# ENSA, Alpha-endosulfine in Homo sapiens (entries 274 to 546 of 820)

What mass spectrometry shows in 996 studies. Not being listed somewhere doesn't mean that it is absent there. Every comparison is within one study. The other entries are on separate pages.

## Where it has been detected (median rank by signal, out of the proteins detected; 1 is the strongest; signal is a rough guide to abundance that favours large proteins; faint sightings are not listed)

- head and neck squamous cell carcinoma tumor [rank 2100 of 9200 (1 study)]
- embryonic stem cells [rank 2000 of 8100 (4 studies, 770 to 2200)]
- EGI-1 cells [rank 1700 of 5800 (1 study)]
- BLM cells [rank 2000 of 7700 (1 study)]
- alveolar type 2 epithelial cells [rank 1100 of 2600 (1 study)]
- OVSAHO cells [rank 1600 of 5000 (1 study)]
- enteroids [rank 1800 of 6300 (1 study)]
- HCA2 fibroblasts [rank 1000 of 2000 (1 study)]
- neutrophils [rank 1200 of 3000 (4 studies, 75 to 1500)]
- Calu-3 cells (Homo sapiens with Severe acute respiratory syndrome coronavirus 2) [rank 2000 of 7400 (3 studies, 540 to 4800)]
- activated CD4+ T cells [rank 1300 of 3400 (1 study)]
- hESC-derived organoids [rank 1900 of 7200 (1 study)]
- lung [rank 1700 of 5300 (6 studies, 1200 to 3000)]
- N/TERT keratinocytes [rank 1600 of 4700 (1 study)]
- melanoma [rank 2000 of 7300 (3 studies, 1500 to 2400)]
- SUM159PT cells [rank 1800 of 6000 (4 studies, 1100 to 2600)]
- dermal interstitial fluid [rank 820 of 1300 (1 study)]
- HepG2 cells [rank 1900 of 6700 (17 studies, middle half 1700 to 2400)]
- NIH:OVCAR-3 cells [rank 1600 of 4900 (1 study)]
- T cells [rank 1500 of 4100 (4 studies, 590 to 2500)]
- Panc 10.05 cells [rank 1700 of 5500 (1 study)]
- monocyte-derived macrophages [rank 1700 of 5700 (7 studies, 950 to 3200)]
- cerebellar cortex [rank 890 of 1500 (1 study)]
- lung tumor [rank 1700 of 5300 (2 studies, 1400 to 2000)]
- HT-29 cells [rank 2000 of 7500 (5 studies, 1100 to 2600)]
- gastric cancer cell lines [rank 2000 of 7500 (1 study)]
- honeycomb cyst airway [rank 1400 of 3500 (1 study)]
- bladder cancer cell lines [rank 1600 of 4900 (1 study)]
- bone marrow reticulocytes [rank 970 of 1700 (1 study)]
- lentoid bodies [rank 2200 of 8700 (1 study)]
- SW480 cells [rank 1900 of 6900 (7 studies, 880 to 3700)]
- Huh7 cells (Homo sapiens with Severe acute respiratory syndrome coronavirus 2) [rank 1800 of 5900 (2 studies, 1400 to 2200)]
- QH cells [rank 1400 of 3500 (1 study)]
- ES-2 cells [rank 1600 of 4800 (1 study)]
- BE(2)-C cells [rank 1700 of 5400 (2 studies, 1300 to 2100)]
- A549-hACE2 cells (Homo sapiens with Severe acute respiratory syndrome coronavirus 2) [rank 1900 of 6700 (1 study)]
- skeletal muscle [rank 1300 of 3000 (7 studies, 840 to 2600)]
- induced regulatory T cells [rank 1400 of 3500 (1 study)]
- A549-hACE2 cells [rank 1900 of 6700 (1 study)]
- hippocampal graft (Homo sapiens with Mus musculus) [rank 2100 of 7600 (1 study)]
- mature monocyte-derived dendritic cells [rank 1500 of 3800 (1 study)]
- HPAF-II cells [rank 1500 of 3800 (2 studies)]
- LNCaP AI cells [rank 2000 of 6700 (1 study)]
- HUVEC [rank 1900 of 6500 (5 studies, 1700 to 3300)]
- LN-18 cells [rank 1100 of 2300 (1 study)]
- OVCAR-8 cells [rank 1900 of 6300 (2 studies, 1700 to 2200)]
- ARPE-19 cells [rank 1900 of 6600 (2 studies, 1900 to 2000)]
- OKF6/TERT1 cells [rank 1500 of 4100 (1 study)]
- GSC456 glioblastoma stem cells [rank 2000 of 7000 (1 study)]
- blood neutrophils [rank 1500 of 4000 (6 studies, 1300 to 1900)]
- breast [rank 1800 of 5900 (1 study)]
- LOUCY cells [rank 1500 of 3600 (1 study)]
- AGS cells [rank 1800 of 5300 (3 studies, 650 to 2500)]
- bone marrow plasma cells [rank 1700 of 4900 (2 studies, 1100 to 2300)]
- Ishikawa cells [rank 2000 of 6800 (1 study)]
- SK-MEL-2 cells [rank 2000 of 6600 (1 study)]
- NBL-S cells [rank 1500 of 3900 (1 study)]
- breast tumor [rank 1700 of 4600 (5 studies, 1400 to 2200)]
- low-density neutrophils [rank 1400 of 3200 (1 study)]
- HFFF2 cells (Homo sapiens with Human betaherpesvirus 5) [rank 2000 of 6800 (1 study)]
- mature monocyte-derived dendritic cells (Homo sapiens with human herpesvirus 2) [rank 1500 of 3800 (1 study)]
- CD8+ CAR-T cells [rank 2000 of 6400 (1 study)]
- SNU-C5 cells (Homo sapiens with Escherichia coli) [rank 2400 of 9100 (1 study)]
- bronchial epithelial cells [rank 1700 of 4600 (2 studies, 1100 to 2200)]
- WM239A cells [rank 2100 of 7200 (1 study)]
- HPNE cells [rank 1700 of 4900 (1 study)]
- skin-derived mast cells [rank 1600 of 4100 (1 study)]
- MEG-01 cells [rank 2100 of 7300 (2 studies, 1700 to 2500)]
- PL45 cells [rank 1200 of 2500 (1 study)]
- H1944 cells [rank 1300 of 2700 (1 study)]
- RCC4 cells [rank 2000 of 6300 (1 study)]
- SNU-C5 cells [rank 2200 of 8000 (1 study)]
- HLE-B3 cells [rank 1700 of 4600 (1 study)]
- MDA-MB-231 cells [rank 1700 of 4700 (31 studies, middle half 1400 to 2600)]
- KGN cells [rank 1600 of 4100 (3 studies, 1100 to 2000)]
- MRC-5 cells [rank 1500 of 3500 (1 study)]
- germinal vesicle oocytes [rank 2000 of 6000 (1 study)]
- mitral valve [rank 1400 of 3000 (1 study)]
- iPSC-derived macrophages [rank 1800 of 5300 (3 studies, 1600 to 4700)]
- NLF cells [rank 1500 of 3600 (1 study)]
- RD cells [rank 2200 of 7700 (2 studies, 1800 to 2600)]
- pluripotent stem cell-derived neurons [rank 1600 of 4100 (1 study)]
- fibroblasts (Homo sapiens with Murine respirovirus) [rank 2200 of 7300 (1 study)]
- infrarenal aorta [rank 1200 of 2300 (1 study)]
- fibroblastic foci [rank 1300 of 2700 (1 study)]
- esophageal epithelium [rank 1300 of 2500 (1 study)]
- induced neurons [rank 2000 of 5900 (5 studies, 1300 to 2600)]
- left ventricle [rank 1900 of 5600 (4 studies, 1500 to 4100)]
- MCF7 and T47D cells [rank 2200 of 7400 (1 study)]
- right atrium [rank 1900 of 5200 (2 studies)]
- A549 cells (Homo sapiens with Simian adenovirus Y25 with Severe acute respiratory syndrome coronavirus 2) [rank 2100 of 6400 (1 study)]
- MAST109 cells [rank 2400 of 8700 (1 study)]
- VL-17A cells [rank 2000 of 6100 (1 study)]
- P12-ICHIKAWA cells [rank 1500 of 3300 (1 study)]
- naive pluripotent stem cells [rank 1700 of 4300 (1 study)]
- SK-MEL-239 cells [rank 1800 of 4700 (1 study)]
- meibomian gland carcinoma cells [rank 1600 of 3800 (1 study)]
- carotid atherosclerotic plaque [rank 1100 of 1600 (1 study)]
- hTERT RPE-1 cells [rank 2200 of 7100 (3 studies, 1500 to 4700)]
- DAOY cells [rank 2000 of 5900 (2 studies, 1500 to 2500)]
- A549 cells (Homo sapiens with Severe acute respiratory syndrome coronavirus 2) [rank 1800 of 4500 (3 studies, 1400 to 1800)]
- Huh-7 Lunet cells [rank 1400 of 2700 (1 study)]
- giant cell tumor of bone cells [rank 2200 of 7000 (1 study)]
- MOLT-16 cells [rank 1500 of 3400 (1 study)]
- retinal pigment epithelium [rank 2200 of 7100 (1 study)]
- NALM-6 cells [rank 2400 of 8100 (1 study)]
- SW48 cells [rank 1500 of 3400 (1 study)]
- Caki-1 cells [rank 1500 of 3400 (1 study)]
- left atrium [rank 1900 of 5300 (1 study)]
- monocyte-derived dendritic cells [rank 1200 of 2100 (1 study)]
- soleus muscle [rank 1800 of 4700 (2 studies, 1500 to 2100)]
- skeletal muscle fibers [rank 1300 of 2400 (3 studies, 670 to 1400)]
- Caco-2 cells (Homo sapiens with Severe acute respiratory syndrome coronavirus 2) [rank 1900 of 5100 (4 studies, 1500 to 4100)]
- C1R cells [rank 1300 of 2200 (1 study)]
- pancreas [rank 2000 of 5400 (4 studies, 840 to 3000)]
- bone marrow mesenchymal stromal cells [rank 2100 of 5800 (1 study)]
- HK-2 cells [rank 1800 of 4600 (2 studies, 1000 to 2600)]
- pancreatic cancer cells [rank 2300 of 7000 (2 studies, 1100 to 3500)]
- mesenchymal stem cells [rank 2000 of 5400 (2 studies, 1900 to 2100)]
- DLD-1 cells [rank 1800 of 4200 (6 studies, 1100 to 2100)]
- RD cells (Homo sapiens with Enterovirus A71) [rank 1400 of 2600 (1 study)]
- RPTEC/TERT1 cells [rank 1600 of 3300 (2 studies, 1400 to 1700)]
- transplanted colon organoids [rank 1900 of 4700 (1 study)]
- coronary artery endothelial cells [rank 1900 of 4800 (1 study)]
- colon [rank 1800 of 4500 (4 studies, 1600 to 2200)]
- OCI cells [rank 1500 of 2900 (1 study)]
- kidney organoids [rank 1700 of 3800 (2 studies, 810 to 2600)]
- cerebral cortex [rank 2000 of 5500 (4 studies, 1000 to 2500)]
- Huh7 cells [rank 2400 of 7400 (9 studies, middle half 1800 to 3500)]
- brain microvascular endothelial cells [rank 1900 of 4900 (5 studies, 1700 to 2400)]
- nasal epithelium ALI culture [rank 1800 of 4300 (1 study)]
- KARPAS-45 cells [rank 1600 of 3400 (1 study)]
- Burkitt lymphoma tumor [rank 2000 of 4900 (1 study)]
- HPAC cells [rank 1400 of 2400 (3 studies, 1300 to 2700)]
- jejunal enterocytes [rank 2200 of 6200 (1 study)]
- pheochromocytoma cells [rank 1700 of 3600 (1 study)]
- RPE1 cells [rank 1700 of 3800 (2 studies, 1700 to 1800)]
- iPSC-derived retinal pigment epithelium [rank 2500 of 7600 (1 study)]
- LM3 cells [rank 2100 of 5300 (1 study)]
- nasal epithelium ALI culture (Homo sapiens with Severe acute respiratory syndrome coronavirus 2) [rank 1900 of 4300 (1 study)]
- mature monocyte-derived dendritic cells (Homo sapiens with human herpesvirus 1) [rank 1700 of 3800 (1 study)]
- iPSC-derived neurons [rank 2400 of 7400 (4 studies, 1300 to 5300)]
- frontal lobe [rank 1500 of 3000 (1 study)]
- SW1990 cells [rank 2400 of 7000 (1 study)]
- HFFF-TERT fibroblasts (Homo sapiens with Human betaherpesvirus 5) [rank 2400 of 7000 (2 studies, 1700 to 3100)]
- glioblastoma cells [rank 2300 of 6400 (5 studies, 530 to 3000)]
- HBEC3-KT cells [rank 1900 of 4600 (1 study)]
- WaGa cells (Homo sapiens with Merkel cell polyomavirus) [rank 1800 of 4200 (1 study)]
- patient-derived glioblastoma cells [rank 1800 of 4100 (1 study)]
- aortic valve [rank 1800 of 3800 (1 study)]
- bone marrow mesenchymal stem cells [rank 2400 of 7100 (1 study)]
- NB4 cells [rank 2000 of 4900 (2 studies, 1700 to 2300)]
- ascending colon [rank 1400 of 2300 (1 study)]
- CHME3 cells [rank 1800 of 3800 (1 study)]
- SNU-387 cells [rank 2300 of 6300 (2 studies, 1900 to 2700)]
- SiHa cells (Homo sapiens with Human papillomavirus type 16) [rank 1800 of 3900 (1 study)]
- jejunal mucosa [rank 2300 of 6400 (1 study)]
- SK-HEP-1 cells [rank 1800 of 3600 (1 study)]
- A431/CCKBR cells [rank 1700 of 3500 (1 study)]
- skin fibroblasts [rank 1900 of 4100 (4 studies, 1000 to 5800)]
- MDA-MB-468 cells [rank 2100 of 5400 (4 studies, 1300 to 2600)]
- dermal fibroblasts [rank 2200 of 5700 (8 studies, middle half 1800 to 2700)]
- Hs 766T cells [rank 1400 of 2400 (2 studies, 1400 to 1500)]
- Flp-In T-REx 293 cells [rank 2700 of 8300 (1 study)]
- pancreatic tumor [rank 2700 of 8200 (2 studies, 1300 to 4100)]
- RERF-LC-KJ cells [rank 1700 of 3300 (1 study)]
- RMG-1 cells [rank 1500 of 2500 (1 study)]
- MOLT-4 cells [rank 2200 of 5600 (2 studies, 1600 to 2800)]
- iPSC-derived cardiomyocytes [rank 2400 of 6500 (3 studies, 1900 to 3700)]
- acute myeloid leukemia cells [rank 1900 of 4300 (1 study)]
- K029A cells [rank 2400 of 6600 (1 study)]
- PEER cells [rank 1700 of 3400 (1 study)]
- CFPAC-1 cells [rank 1400 of 2300 (1 study)]
- Ewing sarcoma xenograft tumors (Homo sapiens with Mus musculus) [rank 2200 of 5600 (1 study)]
- 1BR3-hTERT cells [rank 2600 of 7400 (1 study)]
- CCRF-CEM cells [rank 1800 of 3600 (1 study)]
- spleen [rank 1700 of 3200 (1 study)]
- trophoblast stem cells [rank 2000 of 4400 (1 study)]
- NCI-H2030 cells [rank 2200 of 5600 (2 studies, 1800 to 2700)]
- pericytes (Homo sapiens with Severe acute respiratory syndrome coronavirus 2) [rank 2400 of 6500 (1 study)]
- dermal lymphatic endothelial cells [rank 2100 of 4600 (1 study)]
- CD34+ bone marrow cells [rank 1900 of 4100 (1 study)]
- low-grade serous ovarian carcinoma cell lines [rank 2200 of 5500 (1 study)]
- HFFF-TERT fibroblasts [rank 2500 of 6900 (2 studies, 2100 to 2900)]
- HCT116 cells [rank 2300 of 5700 (29 studies, middle half 1600 to 2700)]
- heart left ventricle [rank 2500 of 6800 (2 studies, 1800 to 3200)]
- intestinal epithelial cell monolayers [rank 2200 of 5500 (1 study)]
- cholangiocytes [rank 2700 of 7500 (1 study)]
- pericytes (Homo sapiens with Human immunodeficiency virus 1 with Severe acute respiratory syndrome coronavirus 2) [rank 2500 of 6500 (1 study)]
- KCNR cells [rank 2900 of 8700 (1 study)]
- ERα-CALUX cells [rank 2100 of 4700 (1 study)]
- fibroblasts [rank 2500 of 6800 (3 studies, 2200 to 4700)]
- MKL-1 cells (Homo sapiens with Merkel cell polyomavirus) [rank 1900 of 3900 (1 study)]
- H1688 cells [rank 1400 of 2200 (1 study)]
- HL-60 cells [rank 2400 of 5700 (1 study)]
- C3A cells [rank 1800 of 3400 (1 study)]
- high-grade glioma [rank 2100 of 4600 (1 study)]
- hepatocyte spheroids [rank 1900 of 3700 (1 study)]
- NUGC cells [rank 1500 of 2200 (1 study)]
- HPDE cells [rank 1600 of 2500 (1 study)]
- iPSC-derived microglia [rank 2600 of 6700 (2 studies, 1900 to 3300)]
- MelJuSo cells [rank 2200 of 5000 (2 studies, 1800 to 2700)]
- HFFF-TERT fibroblasts (Homo sapiens with Vaccinia virus) [rank 2600 of 6900 (2 studies, 2100 to 3200)]
- cortical organoids [rank 2500 of 6100 (1 study)]
- OCI-Ly1 cells [rank 2800 of 7900 (1 study)]
- OE33 cells [rank 2100 of 4600 (2 studies, 1300 to 3000)]
- Caco-2 cells [rank 2300 of 5200 (5 studies, 1100 to 4300)]
- KM12L4a cells [rank 2400 of 5600 (1 study)]
- Capan-2 cells [rank 1600 of 2400 (3 studies, 1400 to 1700)]
- ACHN cells [rank 1900 of 3400 (1 study)]
- BxPC-3 cells [rank 1600 of 2400 (1 study)]
- cultured adipocytes [rank 2500 of 6000 (1 study)]
- AML blasts [rank 2300 of 5000 (1 study)]
- cerebral organoids [rank 2700 of 6800 (5 studies, 1200 to 3800)]
- SUIT-2 cells [rank 1600 of 2500 (1 study)]
- dental pulp stem cells [rank 2100 of 4400 (1 study)]
- brainstem organoids [rank 1800 of 3000 (1 study)]
- brown adipocytes [rank 1800 of 3100 (1 study)]
- granulosa cells [rank 2200 of 4600 (3 studies, 1500 to 2900)]
- cancer cell lines [rank 2700 of 6900 (2 studies, 1900 to 3500)]
- A1847 cells [rank 2200 of 4400 (1 study)]
- liver sinusoidal endothelial cells [rank 2700 of 6800 (1 study)]
- SK-N-SH cells (Homo sapiens with West Nile virus) [rank 1900 of 3200 (1 study)]
- Mast97 cells [rank 3100 of 8700 (1 study)]
- skin [rank 2000 of 3700 (5 studies, 360 to 3100)]
- HFF-1 cells [rank 2800 of 7200 (2 studies, 2700 to 3000)]
- CD4+ CAR-T cells [rank 2400 of 5100 (1 study)]
- heart [rank 2200 of 4200 (1 study)]
- coronary artery smooth muscle cells [rank 2100 of 3800 (1 study)]
- brain organoids (Homo sapiens with Oropouche virus) [rank 2400 of 5200 (1 study)]
- HMC3 cells [rank 3000 of 8100 (2 studies, 2300 to 3800)]
- HPB-ALL cells [rank 1900 of 3200 (1 study)]
- liver [rank 2500 of 5400 (8 studies, middle half 1900 to 3200)]
- THP-1 macrophages (Homo sapiens with Vaccinia virus) [rank 2900 of 7200 (1 study)]
- TEX cells [rank 2800 of 6800 (1 study)]
- SK-N-SH cells [rank 2000 of 3300 (1 study)]
- HT-1080 cells [rank 3100 of 8200 (3 studies, 1900 to 3700)]
- kidney tubulointerstitium [rank 2900 of 6800 (1 study)]
- KBM-7 cells [rank 3000 of 7500 (1 study)]
- BJ-5ta cells [rank 2800 of 6400 (1 study)]
- JJN-3 cells [rank 3200 of 8400 (1 study)]
- NCI-H929 cells [rank 3200 of 8500 (1 study)]
- medulloblastoma [rank 3100 of 7700 (2 studies, 2100 to 4000)]
- glioblastoma primary cells [rank 2000 of 3200 (1 study)]
- primary hepatocytes [rank 2600 of 5400 (2 studies, 1700 to 3400)]
- SK-N-SH cells (Homo sapiens with Japanese encephalitis virus) [rank 2000 of 3200 (1 study)]
- colorectal adenoma [rank 2800 of 6300 (2 studies, 1500 to 4000)]
- hepatocytes [rank 2300 of 4500 (5 studies, 1700 to 3600)]
- liver metastasis [rank 3000 of 7000 (1 study)]
- A673 cells [rank 2700 of 5900 (2 studies, 2700 to 2800)]
- osteoblasts [rank 3000 of 7100 (1 study)]
- exocrine pancreas [rank 2700 of 5800 (2 studies, 2000 to 3400)]
- foreskin fibroblasts [rank 3000 of 7200 (1 study)]
- Huh7 cells (Homo sapiens with MERS coronavirus) [rank 3000 of 6900 (1 study)]
- colon cancer cells [rank 2800 of 6100 (1 study)]
- anterior lens capsule [rank 2700 of 5500 (1 study)]
- 2102Ep cells [rank 2000 of 3200 (1 study)]
- A431 cells [rank 3200 of 8000 (2 studies, 2300 to 4200)]
- mesangial cells [rank 3000 of 6800 (1 study)]
- 1321N1 cells [rank 3800 of 11000 (1 study)]
- white matter [rank 2700 of 5200 (2 studies, 2400 to 2900)]
- T24 cells [rank 2800 of 5700 (3 studies, 1400 to 3300)]
- iPSC-derived podocytes [rank 2200 of 3400 (1 study)]
- parietal cortex [rank 2300 of 3700 (1 study)]
- LGG275 astrocytoma cells [rank 2700 of 5300 (1 study)]
- LS1034 cells [rank 3300 of 7900 (1 study)]
- urinary bladder [rank 2500 of 4600 (1 study)]
- LS174T cells [rank 2600 of 4700 (2 studies, 1500 to 3700)]
- differentiated neural progenitor cells [rank 2900 of 5900 (1 study)]
- H4 cells [rank 2700 of 5100 (1 study)]
- stratum corneum [rank 2300 of 3500 (1 study)]
- kidney tubular epithelial cells [rank 3700 of 9200 (1 study)]
- colon submucosa/wall [rank 2100 of 3000 (1 study)]